XP_003133314.1, aspartate--tRNA ligase, cytoplasmic isoform X1 in Sus scrofa

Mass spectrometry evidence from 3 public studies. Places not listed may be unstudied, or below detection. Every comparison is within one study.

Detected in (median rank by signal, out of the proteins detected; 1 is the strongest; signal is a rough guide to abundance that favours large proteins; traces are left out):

• muscle satellite cells — rank 290 of 2700 (1 study)
• skeletal muscle (upper arm) — rank 410 of 1600 (1 study)
• skeletal muscle (thigh) — rank 450 of 1700 (1 study)
• heart — rank 530 of 1700 (1 study)
• skeletal muscle — rank 540 of 1800 (2 studies, 420 to 660)
• triceps brachii muscle — rank 520 of 950 (1 study)
• biceps femoris muscle — rank 520 of 910 (1 study)